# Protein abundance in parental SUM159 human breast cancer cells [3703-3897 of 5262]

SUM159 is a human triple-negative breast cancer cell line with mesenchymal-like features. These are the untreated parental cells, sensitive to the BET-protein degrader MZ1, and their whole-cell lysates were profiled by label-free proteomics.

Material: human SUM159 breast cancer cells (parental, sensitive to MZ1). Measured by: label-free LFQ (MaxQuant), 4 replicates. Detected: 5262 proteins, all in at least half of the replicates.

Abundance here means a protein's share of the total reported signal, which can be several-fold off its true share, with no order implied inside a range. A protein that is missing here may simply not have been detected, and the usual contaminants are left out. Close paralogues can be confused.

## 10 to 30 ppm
ABCD1
AGRN
ALG8
ARAF
ARHGEF18
ARMC8
BACC1
BDH2
C6orf120
CASP6
CYP20A1
DDB2
EML1
FAM83H
FOSL1
GCC1
GIT1
GOLGA7
INTS11
INTS6
ITPK1
JUND
LRRC8A
MAFF
MCU
MED15
METTL3
MIEF1
MKLN1
MNAT1
MRPS14
MSTO1
NAA20
NEXN
NF2
OSMR
PARP14
PCDH7
PDCD2L
PDXP
PIN4
PM20D2
POP4
PRKD2
QSOX1
RABEP2
RBM19
RETREG3
RING1
RIOK2
RNF114
RNF126
RNF214
SAMD4B
SEC14L2
SELENOI
SLC25A4
SPECC1
TACC3
TDP1
TERF2
TRIM26
TSC2
TTK
TUBA1A/TUBA3D/TUBA3C/…
URB2
USP11
USP3
UTP25
VPS11

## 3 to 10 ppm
AASS
AKAP1
AP1S2
ARAP1
ARPIN
ASDURF
ATP6V0A2
ATXN7L3B
AURKA
AVL9
BOD1L1
CADM1
CDK16
CDS2
CFAP298
CHD1
CHST14
CPA4
CRELD2
CRLF3
CSTF2T
CUSTOS
DAXX
DCTN5
DDX28
DHRSX
DNAAF10
DNAJC15
ECSIT
EHBP1L1
EMC10
FAHD2A
FAM114A2
FAM210A
FAM234A
FAS
FNBP1
FOSL2
FYTTD1
GAGE2D/GAGE2A/GAGE2B/…
GATB
GATD1
GCC2
GEMIN7
GLE1
GNAI1
GNB1L
GOLPH3L
GUSB
HINT3
HMCES
HPF1
INPP1
INTS5
ITSN2
KAT7
LEO1
MARK2
MBD3
MED16
Mgu
MICALL1
MID1
MMAB
MORC2
MRPL48
MTCH1
MYADM
NDC1
NEDD1
NFS1
NOTCH2
NUMBL
NVL
OBI1
OTUD4
OVCA2
PCBD1
PDCL
PDLIM2
PIK3R1
PNPLA8
POLR2J/POLR2J3/POLR2J2
POLRMT
POM121/POM121C
POU2F1/POU2F3/POU2F2
PPOX
PRPF39
PSMG4
PTER
QTRT2
RAB24
RAB27B
RABL3
RTF2
SELENOS
SENP3
SERPINB2
SHOC2
SHTN1
SLC25A19
SLC25A32
SLC9A1
SNX7
SPAG7
SPG7
SPNS1
SRGAP2
TBC1D8B
TFIP11
THOC3
THOC5
TPCN1
TRAM1
TRAPPC12
TRIM58
TXNIP
UBA7
UBE4B
UPF2
VPS16
VPS39
WDR48
XXYLT1
ZFP36L1